## CAR 18:2;O

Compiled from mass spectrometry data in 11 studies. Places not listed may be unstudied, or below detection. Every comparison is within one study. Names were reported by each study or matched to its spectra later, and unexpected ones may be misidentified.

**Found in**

- blood plasma (Homo sapiens) | 3 studies
- liver (Mus musculus) | 2 studies
- cerebrospinal fluid (Homo sapiens) | 1 study
- blood serum (Homo sapiens) | 1 study
- liver (Macaca fascicularis) | 1 study
- hepatic portal vein serum (Macaca fascicularis) | 1 study
- epididymal adipose tissue (Mus musculus) | 1 study
- cerebral cortex (Mus musculus) | 1 study
- skeletal muscle (Mus musculus) | 1 study
- heart (Mus musculus) | 1 study
- liver tumor (Mus musculus) | 1 study
- blood serum (Rattus norvegicus) | 1 study

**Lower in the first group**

- VLCAD knockout vs wild type, both on chow diet and fed, in hearts of seven-month-old male mice on a chow diet, fed: 4.9× (n=9)